Title: Chaperonin containing TCP1 subunit 8 (CCT8) in Canis lupus

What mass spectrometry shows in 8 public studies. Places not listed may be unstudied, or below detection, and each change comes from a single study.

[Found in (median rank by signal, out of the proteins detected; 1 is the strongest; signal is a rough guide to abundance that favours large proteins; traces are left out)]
• MDCK cells (Canis lupus familiaris with Influenza A virus) [rank 70 of 1300 (1 study)]
• SI-6 cells (Canis lupus familiaris with Influenza A virus) [rank 71 of 1300 (1 study)]
• endothelial colony-forming cells [rank 210 of 7200 (1 study)]
• mammary tumor [rank 1100 of 2000 (1 study)]

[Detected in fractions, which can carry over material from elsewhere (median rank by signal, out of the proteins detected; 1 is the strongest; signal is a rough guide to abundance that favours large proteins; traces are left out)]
• dog uterine stromal cells, extracellular vesicles [rank 150 of 2200 (1 study)]
• adipose-derived mesenchymal stem cells, culture medium [rank 120 of 580 (2 studies, 94 to 150)]
• MDCK cells, extracellular vesicles [rank 120 of 570 (1 study)]
• jejunum, mucus [rank 520 of 3500 (1 study)]
• duodenum, mucus [rank 570 of 3300 (1 study)]
• distal colon, mucus [rank 620 of 3600 (1 study)]
• proximal colon, mucus [rank 630 of 3200 (1 study)]
• ileum, mucus [rank 640 of 3100 (1 study)]
• cecum, mucus [rank 680 of 2700 (1 study)]